**PA14_62240, Pentapeptide repeat-containing protein, Pseudomonas aeruginosa**

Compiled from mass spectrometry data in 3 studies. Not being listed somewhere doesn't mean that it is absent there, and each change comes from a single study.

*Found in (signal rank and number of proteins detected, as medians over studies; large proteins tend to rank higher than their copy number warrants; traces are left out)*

- pellicle biofilm  no. 280 of 1800 (1 study)
- cultured cells  no. 1400 of 2700 (3 studies, 1100 to 1400)

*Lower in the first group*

- nutrient-replete growth vs 48 h nitrogen starvation [Pseudomonas aeruginosa UCBPP-PA14 cells in MOPS minimal medium]: 16× (n=4)